Bacillus subtilis rplB (Large ribosomal subunit protein uL2)

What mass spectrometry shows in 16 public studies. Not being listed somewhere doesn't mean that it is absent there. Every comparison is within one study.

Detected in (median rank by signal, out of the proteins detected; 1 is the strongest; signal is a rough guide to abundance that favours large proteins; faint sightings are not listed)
• pellicle biofilm: no. 41 of 2500 (1 study)
• cultured cells: no. 41 of 1600 (9 studies, middle half 30 to 51)
• spores and germinating cells: no. 110 of 1500 (1 study)
• spores: no. 120 of 1500 (2 studies, 82 to 160)

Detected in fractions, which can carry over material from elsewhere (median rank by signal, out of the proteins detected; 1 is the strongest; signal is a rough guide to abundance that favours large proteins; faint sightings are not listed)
• cultured cells, cytosol: no. 39 of 930 (2 studies, 36 to 42)
• cultured cells, soluble fraction: no. 67 of 1700 (1 study)
• cultured cells, culture medium: no. 240 of 1300 (1 study)

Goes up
• Bacillus subtilis strain 168 (KM0) cells grown in mineral salt medium; 75 g/L surfactin (10 min) vs untreated: 1.5× (n=3)
• Bacillus subtilis cultures grown in LB medium at 37 °C; ymcA deletion vs wild type, before heat shock: 2.2× (n=3)

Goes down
• Bacillus subtilis PY79 wild-type cells; 3% ethanol (60 min) vs untreated: 2× (n=3)
• Bacillus subtilis PY79 cells with clean deletion of rsbRA-rsbS and all other stressosome components; 3% ethanol (60 min) vs untreated, in stressosome deletion strain: 2× (n=3)
• Bacillus subtilis PY79 cells with stop codons in rsbRA and rsbS and deletion of other stressosome components; 3% ethanol (60 min) vs untreated, in rsbRA/rsbS stop-codon strain: 1.9× (n=3)
• Bacillus subtilis cultures grown in LB medium at 37 °C; 60 min at 54 °C vs before heat shock, ymcA deletion: 1.7× (n=3)
• Bacillus subtilis 168 cells grown in LB; transition phase vs late exponential phase, wild type: 2.3× (n=4)
• Bacillus subtilis 168 cells grown in LB; transition phase vs late exponential phase, ymcA deletion: 1.7× (n=4)